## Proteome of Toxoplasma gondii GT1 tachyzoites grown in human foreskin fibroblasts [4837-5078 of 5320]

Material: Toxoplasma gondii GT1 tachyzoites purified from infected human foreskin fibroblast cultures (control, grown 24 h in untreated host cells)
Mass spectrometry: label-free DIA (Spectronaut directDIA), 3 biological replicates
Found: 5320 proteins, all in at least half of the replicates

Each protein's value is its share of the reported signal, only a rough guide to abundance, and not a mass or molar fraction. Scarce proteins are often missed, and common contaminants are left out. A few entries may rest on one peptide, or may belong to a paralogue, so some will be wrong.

4837. TGGT1_202640 – RNA pseudouridine synthase superfamily protein: 0.98 ppm
4838. TGGT1_322100 – myosin-light-chain kinase: 0.97 ppm
4839. TGGT1_224470 – hypothetical protein: 0.97 ppm
4840. TGGT1_209080 – transport protein particle (trapp) component, bet3 protein: 0.97 ppm
4841. TGGT1_202080 – hypothetical protein: 0.96 ppm
4842. TGGT1_316560 – Toxoplasma gondii family D protein: 0.96 ppm
4843. TGGT1_225720 – hypothetical protein: 0.95 ppm
4844. TGGT1_300250 – MtN3/saliva family protein: 0.95 ppm
4845. TGGT1_212110 – histone lysine demethylase JMJD5: 0.95 ppm
4846. TGGT1_311390 – tRNA (guanine(9)-N(1))-methyltransferase: 0.94 ppm
4847. TGGT1_268970 – hypothetical protein: 0.94 ppm
4848. TGGT1_207630 – peptidyl-tRNA hydrolase domain-containing protein: 0.94 ppm
4849. TGGT1_246050 – hypothetical protein: 0.94 ppm
4850. TGGT1_278260 – polynucleotide adenylyltransferase: 0.93 ppm
4851. TGGT1_315460 – hypothetical protein: 0.93 ppm
4852. TGGT1_266300 – hypothetical protein: 0.93 ppm
4853. TGGT1_267540 – AGC kinase: 0.92 ppm
4854. TGGT1_219828 – HMG (high mobility group) box domain-containing protein: 0.92 ppm
4855. TGGT1_205160 – hypothetical protein: 0.92 ppm
4856. TGGT1_200440 – hypothetical protein: 0.92 ppm
4857. TGGT1_268680 – hypothetical protein: 0.92 ppm
4858. TGGT1_310240 – hypothetical protein: 0.91 ppm
4859. TGGT1_462963 – AP2 domain-containing protein: 0.91 ppm
4860. TGGT1_312680 – putative 60S ribosomal protein L27: 0.91 ppm
4861. TGGT1_366950 – hypothetical protein: 0.91 ppm
4862. TGGT1_267760 – hypothetical protein: 0.9 ppm
4863. TGGT1_212190 – RNA recognition motif-containing protein: 0.9 ppm
4864. TGGT1_316570B – hypothetical protein: 0.9 ppm
4865. TGGT1_208760 – hypothetical protein: 0.89 ppm
4866. TGGT1_267790 – hypothetical protein: 0.89 ppm
4867. TGGT1_298040 – hypothetical protein: 0.88 ppm
4868. TGGT1_253530 – hypothetical protein: 0.88 ppm
4869. TGGT1_313550 – ribosomal protein RPL22: 0.88 ppm
4870. TGGT1_243340 – atypical MEK-related kinase (incomplete catalytic triad): 0.88 ppm
4871. TGGT1_260550 – acetyltransferase, GNAT family protein: 0.88 ppm
4872. TGGT1_280670 – hypothetical protein: 0.87 ppm
4873. TGGT1_242860 – hypothetical protein: 0.87 ppm
4874. TGGT1_218490 – hypothetical protein: 0.87 ppm
4875. TGGT1_225530 – metal cation transporter, ZIP family protein: 0.86 ppm
4876. TGGT1_252310 – hypothetical protein: 0.85 ppm
4877. TGGT1_221675A – hypothetical protein: 0.84 ppm
4878. TGGT1_213490 – hypothetical protein: 0.84 ppm
4879. TGGT1_288370 – hypothetical protein: 0.84 ppm
4880. TGGT1_232640 – RNA 2'-phosphotransferase, Tpt1/KptA family protein: 0.83 ppm
4881. TGGT1_278090 – Toxoplasma gondii family A protein: 0.83 ppm
4882. TGGT1_239600 – rhoptry kinase family protein ROP23 (incomplete catalytic triad): 0.82 ppm
4883. TGGT1_263260 – transporter, major facilitator family protein: 0.82 ppm
4884. TGGT1_203060 – hypothetical protein: 0.82 ppm
4885. TGGT1_282210 – AP2 domain transcription factor AP2VIIa-8: 0.81 ppm
4886. TGGT1_253740 – hypothetical protein: 0.81 ppm
4887. TGGT1_315910 – hypothetical protein: 0.81 ppm
4888. TGGT1_201830 – ribosomal protein L37: 0.8 ppm
4889. TGGT1_270940 – hypothetical protein: 0.8 ppm
4890. TGGT1_206680 – hypothetical protein: 0.8 ppm
4891. TGGT1_312250 – DNA-directed RNA polymerase III RPC11: 0.79 ppm
4892. TGGT1_209490 – hypothetical protein: 0.79 ppm
4893. TGGT1_219430 – tRNA ligase class II core domain (G, H, P, S and T) domain-containing protein: 0.79 ppm
4894. TGGT1_246978 – hypothetical protein: 0.79 ppm
4895. TGGT1_319960 – hypothetical protein: 0.79 ppm
4896. TGGT1_236920 – hypothetical protein: 0.79 ppm
4897. TGGT1_313900 – non-specific serine/threonine protein kinase: 0.79 ppm
4898. TGGT1_293240 – triacylglycerol lipase: 0.78 ppm
4899. TGGT1_309420 – ferlin family protein: 0.78 ppm
4900. TGGT1_293680 – hypothetical protein: 0.78 ppm
4901. TGGT1_290880 – DnaJ domain-containing protein: 0.78 ppm
4902. TGGT1_248960 – methyltransferase domain-containing protein: 0.78 ppm
4903. TGGT1_252870 – hypothetical protein: 0.77 ppm
4904. TGGT1_410210 – putative transmembrane protein: 0.77 ppm
4905. TGGT1_300641B – ribosomal protein S4: 0.76 ppm
4906. TGGT1_253850 – hypothetical protein: 0.76 ppm
4907. TGGT1_206390 – hypothetical protein: 0.76 ppm
4908. TGGT1_227050 – ATPase/histidine kinase/DNA gyrase B/HSP90 domain-containing protein: 0.76 ppm
4909. TGGT1_201240 – hypothetical protein: 0.76 ppm
4910. TGGT1_255920 – putative GINS complex subunit Psf3: 0.76 ppm
4911. TGGT1_273060 – putative ribosomal protein S17: 0.76 ppm
4912. TGGT1_305230 – hypothetical protein: 0.76 ppm
4913. TGGT1_315590 – macro domain-containing protein: 0.76 ppm
4914. TGGT1_314955 – putative DNA ligase (NAD+): 0.76 ppm
4915. TGGT1_297925 – HesB-like domain-containing protein: 0.76 ppm
4916. TGGT1_269020 – hypothetical protein: 0.75 ppm
4917. TGGT1_269150 – DHHC zinc finger domain-containing protein: 0.75 ppm
4918. TGGT1_216055 – hypothetical protein: 0.74 ppm
4919. TGGT1_209770 – putative helicase: 0.74 ppm
4920. TGGT1_290605 – hypothetical protein: 0.74 ppm
4921. TGGT1_207210 – hypothetical protein: 0.74 ppm, found in 2 of 3
4922. TGGT1_203420 – 4'-phosphopantetheinyl transferase domain-containing protein: 0.74 ppm
4923. TGGT1_263540 – hypothetical protein: 0.74 ppm
4924. TGGT1_227380 – hypothetical protein: 0.73 ppm
4925. TGGT1_315500 – hypothetical protein: 0.73 ppm
4926. TGGT1_270610 – hypothetical protein: 0.73 ppm
4927. TGGT1_245475 – hypothetical protein: 0.73 ppm
4928. TGGT1_286500 – hypothetical protein: 0.72 ppm
4929. TGGT1_216270 – hypothetical protein: 0.72 ppm
4930. TGGT1_247360 – PAP2 superfamily protein: 0.72 ppm
4931. TGGT1_220480 – hypothetical protein: 0.72 ppm
4932. TGGT1_301222 – DNA repair protein Rad4 domain-containing protein: 0.72 ppm
4933. TGGT1_205030 – hypothetical protein: 0.72 ppm
4934. TGGT1_266050 – hypothetical protein: 0.72 ppm
4935. TGGT1_217470 – hypothetical protein: 0.72 ppm
4936. TGGT1_224070 – hypothetical protein: 0.71 ppm
4937. TGGT1_201810 – hypothetical protein: 0.71 ppm
4938. TGGT1_242650 – hypothetical protein: 0.71 ppm
4939. TGGT1_300160 – hypothetical protein: 0.71 ppm
4940. TGGT1_213325 – TBC domain-containing protein: 0.71 ppm
4941. TGGT1_216830 – DTW domain-containing protein: 0.69 ppm
4942. TGGT1_242820 – hypothetical protein: 0.69 ppm
4943. TGGT1_215750 – cytidine and deoxycytidylate deaminase zinc-binding region domain-containing protein: 0.68 ppm
4944. TGGT1_271090 – hypothetical protein: 0.68 ppm
4945. TGGT1_274160 – hypothetical protein: 0.67 ppm
4946. TGGT1_306455 – hypothetical protein: 0.67 ppm
4947. TGGT1_290860 – putative amino acid transporter: 0.67 ppm
4948. TGGT1_313520 – hypothetical protein: 0.67 ppm
4949. TGGT1_231360 – hypothetical protein: 0.67 ppm
4950. TGGT1_310390 – hypothetical protein: 0.67 ppm
4951. TGGT1_313495 – hypothetical protein: 0.67 ppm
4952. TGGT1_204490 – hypothetical protein: 0.66 ppm
4953. TGGT1_209630 – hypothetical protein: 0.66 ppm
4954. TGGT1_259230 – site-specific recombinase, phage integrase family protein: 0.66 ppm
4955. TGGT1_306470 – isoprenylcysteine carboxyl methyltransferase (icmt) family protein: 0.66 ppm
4956. TGGT1_256910 – hypothetical protein: 0.66 ppm
4957. TGGT1_310970 – hypothetical protein: 0.66 ppm
4958. TGGT1_226920A – hypothetical protein: 0.66 ppm
4959. TGGT1_241180 – hypothetical protein: 0.66 ppm
4960. TGGT1_259920 – Nitric-oxide synthase: 0.66 ppm
4961. TGGT1_238930 – hypothetical protein: 0.65 ppm
4962. TGGT1_243980 – hypothetical protein: 0.65 ppm
4963. TGGT1_271960 – hypothetical protein: 0.65 ppm
4964. TGGT1_216390 – RNA methyltransferase, TrmH family protein: 0.65 ppm
4965. TGGT1_218230 – putative histone lysine methyltransferase, SET: 0.65 ppm
4966. TGGT1_294870 – universal stress family protein: 0.64 ppm
4967. TGGT1_258550 – SAG-related sequence SRS28: 0.64 ppm
4968. TGGT1_220940 – ribosomal RNA methyltransferase (FtsJ ) family protein: 0.64 ppm
4969. TGGT1_207980 – PIG-P protein: 0.64 ppm
4970. TGGT1_235635 – hypothetical protein: 0.64 ppm
4971. TGGT1_270310 – hypothetical protein: 0.64 ppm
4972. TGGT1_217520 – hypothetical protein: 0.64 ppm
4973. TGGT1_207200 – hypothetical protein: 0.64 ppm
4974. TGGT1_316110 – ribosomal protein RPS15: 0.64 ppm
4975. TGGT1_313470 – helix-hairpin-helix motif domain-containing protein: 0.63 ppm
4976. TGGT1_239290 – hypothetical protein: 0.63 ppm
4977. TGGT1_219678 – hypothetical protein: 0.63 ppm
4978. TGGT1_235402 – CorA family Mg2+ transporter protein: 0.63 ppm
4979. TGGT1_208570 – putative ubiquitin conjugating enzyme E2: 0.63 ppm
4980. TGGT1_321600 – hypothetical protein: 0.62 ppm
4981. TGGT1_297710 – hypothetical protein: 0.62 ppm
4982. TGGT1_310200 – hypothetical protein: 0.62 ppm
4983. TGGT1_207180 – indole-3-glycerol phosphate synthase domain-containing protein: 0.61 ppm
4984. TGGT1_220175 – hypothetical protein: 0.6 ppm
4985. TGGT1_267570 – hypothetical protein: 0.59 ppm
4986. TGGT1_248540 – hypothetical protein: 0.58 ppm
4987. TGGT1_202520 – hypothetical protein: 0.58 ppm
4988. TGGT1_276980 – hypothetical protein: 0.58 ppm
4989. TGGT1_217640 – hypothetical protein: 0.58 ppm
4990. TGGT1_319320 – hypothetical protein: 0.58 ppm
4991. TGGT1_221900 – hypothetical protein: 0.57 ppm
4992. TGGT1_216380 – phospholipid-translocating P-type ATPase, flippase subfamily protein: 0.57 ppm
4993. TGGT1_321470 – SAG-related sequence SRS12D: 0.57 ppm
4994. TGGT1_231030 – hypothetical protein: 0.57 ppm
4995. TGGT1_288950 – AP2 domain transcription factor AP2IX-4: 0.57 ppm
4996. TGGT1_232240 – hypothetical protein: 0.57 ppm
4997. TGGT1_267725 – hypothetical protein: 0.56 ppm
4998. TGGT1_313160 – hypothetical protein: 0.56 ppm
4999. TGGT1_229280 – hypothetical protein: 0.56 ppm
5000. TGGT1_299240 – hypothetical protein: 0.56 ppm
5001. TGGT1_315958 – radical SAM domain-containing protein: 0.56 ppm
5002. TGGT1_280530 – hypothetical protein: 0.55 ppm
5003. TGGT1_226480 – DNA topoisomerase family protein: 0.55 ppm
5004. TGGT1_203350 – hypothetical protein: 0.55 ppm
5005. TGGT1_241010 – K+ channel tetramerisation domain-containing protein: 0.53 ppm
5006. TGGT1_277220 – hypothetical protein: 0.53 ppm
5007. TGGT1_244420 – hypothetical protein: 0.53 ppm
5008. TGGT1_263490 – putative ubiquitin conjugating enzyme E2: 0.53 ppm
5009. TGGT1_247420 – hypothetical protein: 0.52 ppm
5010. TGGT1_281500 – hypothetical protein: 0.52 ppm
5011. TGGT1_213920 – hypothetical protein: 0.52 ppm
5012. TGGT1_219530 – hypothetical protein: 0.52 ppm
5013. TGGT1_223550 – hypothetical protein: 0.51 ppm
5014. TGGT1_221450 – SPRY domain-containing protein: 0.51 ppm
5015. TGGT1_240255 – hypothetical protein: 0.51 ppm
5016. TGGT1_222120 – hypothetical protein: 0.5 ppm
5017. TGGT1_271190 – bicoid-interacting protein BIN3: 0.5 ppm
5018. TGGT1_247980 – hypothetical protein: 0.5 ppm
5019. TGGT1_221640 – hypothetical protein: 0.5 ppm
5020. TGGT1_236060 – hypothetical protein: 0.49 ppm, found in 2 of 3
5021. TGGT1_259580 – hypothetical protein: 0.49 ppm
5022. TGGT1_312410 – hypothetical protein: 0.49 ppm
5023. TGGT1_230610 – transmembrane protein TMEM222: 0.49 ppm
5024. TGGT1_249510 – hypothetical protein: 0.48 ppm
5025. TGGT1_311180 – hypothetical protein: 0.48 ppm
5026. TGGT1_248710 – hypothetical protein: 0.48 ppm
5027. TGGT1_223780 – hypothetical protein: 0.48 ppm
5028. TGGT1_233170 – hypothetical protein: 0.48 ppm
5029. TGGT1_409850 – SAG-related sequence protein SRS47A: 0.47 ppm
5030. TGGT1_267160 – SAG-related sequence SRS38D: 0.47 ppm
5031. TGGT1_255960 – hypothetical protein: 0.46 ppm
5032. TGGT1_256010 – hypothetical protein: 0.46 ppm
5033. TGGT1_316150 – ULK kinase: 0.46 ppm
5034. TGGT1_313600 – DDHD domain-containing protein: 0.46 ppm
5035. TGGT1_213880 – hypothetical protein: 0.46 ppm
5036. TGGT1_219100 – cyclin-dependent kinase regulatory subunit protein: 0.46 ppm
5037. TGGT1_269970 – hypothetical protein: 0.46 ppm
5038. TGGT1_271170 – dolichol kinase: 0.45 ppm
5039. TGGT1_255370 – TIC20 protein: 0.45 ppm
5040. TGGT1_235890 – dual-specificity protein phosphatase: 0.45 ppm
5041. TGGT1_291860 – HORMA domain-containing protein: 0.45 ppm, found in 2 of 3
5042. TGGT1_211370 – tetratricopeptide repeat-containing protein: 0.45 ppm
5043. TGGT1_311080 – transporter, cation channel family protein: 0.45 ppm
5044. TGGT1_216375 – hypothetical protein: 0.45 ppm
5045. TGGT1_225810 – BIR protein: 0.45 ppm
5046. TGGT1_244520 – glycosyl transferase, group 4 family protein: 0.44 ppm
5047. TGGT1_220150 – putative 50S ribosomal protein L16: 0.44 ppm
5048. TGGT1_219260B – putative cation-transporting ATPase: 0.44 ppm
5049. TGGT1_286130 – hypothetical protein: 0.44 ppm
5050. TGGT1_272200 – AGC kinase: 0.44 ppm
5051. TGGT1_264210 – hypothetical protein: 0.43 ppm
5052. TGGT1_231625 – hypothetical protein: 0.43 ppm
5053. TGGT1_288230 – hypothetical protein: 0.43 ppm
5054. TGGT1_212920 – hypothetical protein: 0.42 ppm
5055. TGGT1_251390 – rieske: 0.42 ppm
5056. TGGT1_207730 – hypothetical protein: 0.42 ppm, found in 2 of 3
5057. TGGT1_286180 – tRNA ligases class I (M) protein: 0.42 ppm
5058. TGGT1_240243 – hypothetical protein: 0.42 ppm
5059. TGGT1_210450 – hypothetical protein: 0.42 ppm
5060. TGGT1_315470 – hypothetical protein: 0.42 ppm
5061. TGGT1_308830 – dual specificity protein phosphatase: 0.41 ppm
5062. TGGT1_209810 – hypothetical protein: 0.4 ppm, found in 2 of 3
5063. TGGT1_288670 – hypothetical protein: 0.4 ppm
5064. TGGT1_276155 – hypothetical protein: 0.4 ppm
5065. TGGT1_265860 – hydrolase, carbon-nitrogen family protein: 0.4 ppm
5066. TGGT1_270190 – protein phosphatase 2C domain-containing protein: 0.4 ppm
5067. TGGT1_258920 – hypothetical protein: 0.4 ppm
5068. TGGT1_221440 – putative RPGR: 0.39 ppm
5069. TGGT1_239748 – hypothetical protein: 0.39 ppm
5070. TGGT1_295460 – Got1 family protein: 0.39 ppm
5071. TGGT1_257370 – hypothetical protein: 0.39 ppm
5072. TGGT1_297210 – hypothetical protein: 0.39 ppm
5073. TGGT1_247740 – hypothetical protein: 0.39 ppm
5074. TGGT1_313330 – rhoptry kinase family protein ROP27: 0.39 ppm
5075. TGGT1_297770 – hypothetical protein: 0.38 ppm
5076. TGGT1_300631 – ribosomal protein L4: 0.38 ppm
5077. TGGT1_292170 – putative histone lysine methyltransferase, SET: 0.38 ppm
5078. TGGT1_228730 – hypothetical protein: 0.38 ppm